# Uncharacterized protein (TCDM_05635) in Trypanosoma cruzi [V5AYG0]

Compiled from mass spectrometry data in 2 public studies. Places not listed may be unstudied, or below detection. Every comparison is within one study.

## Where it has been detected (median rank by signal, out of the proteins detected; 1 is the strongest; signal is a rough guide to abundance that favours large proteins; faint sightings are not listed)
* cultured cells (Trypanosoma cruzi with Rattus norvegicus): rank 1200 of 3100 (1 study)
* cultured cells: rank 1200 of 3400 (2 studies, 1200 to 1300)

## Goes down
* metacyclic trypomastigotes vs epimastigotes — Trypanosoma cruzi Sylvio X10 metacyclic trypomastigotes purified from culture vs Trypanosoma cruzi Sylvio X10 epimastigotes from axenic culture — 1.6× (n=4)